**Hydroxykynurenine**

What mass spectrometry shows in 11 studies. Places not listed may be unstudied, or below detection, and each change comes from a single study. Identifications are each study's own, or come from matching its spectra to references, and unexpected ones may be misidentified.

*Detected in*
urine (Homo sapiens) | 4 studies
blood plasma (Homo sapiens) | 3 studies
head (Drosophila melanogaster) | 1 study
cord blood plasma (Homo sapiens) | 1 study
blood (Homo sapiens) | 1 study
CAR-T cells (Homo sapiens) | 1 study
kidney (Mus musculus) | 1 study
gonad (Palaemon serratus) | 1 study
nervous gland (Palaemon serratus) | 1 study
blood plasma (Rattus norvegicus) | 1 study

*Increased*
heads of adult Drosophila melanogaster | glial Ak1 knockdown vs control | 2.1x (n=3)
heads of adult Drosophila melanogaster | neuronal human alpha-synuclein expression vs control | 1.9x (n=3)

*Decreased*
gonads of adult male Palaemon serratus prawns vs gonads of adult female Palaemon serratus prawns | male vs female gonads | 37x (n=10)
kidney of male C57BL/6NCrl mice | 24-month-old vs 3-month-old | 11x (n=7)